## cyp125 Steroid C26-monooxygenase in Mycobacterium tuberculosis

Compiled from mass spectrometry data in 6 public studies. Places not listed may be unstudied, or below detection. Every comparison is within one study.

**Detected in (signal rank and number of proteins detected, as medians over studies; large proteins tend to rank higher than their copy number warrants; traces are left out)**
cultured cells — rank 1200 of 2500 (6 studies, 900 to 1600)

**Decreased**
DETA/NO (20 h) vs untreated, in Mycobacterium tuberculosis H37Rv cultured in Middlebrook 7H9 broth: 3.2x (n=3)
corramycin (0.125x MIC, 5 d) vs DMSO, in Mycobacterium tuberculosis H37Ra cells grown in 7H9 medium with OADC: 1.5x (n=4)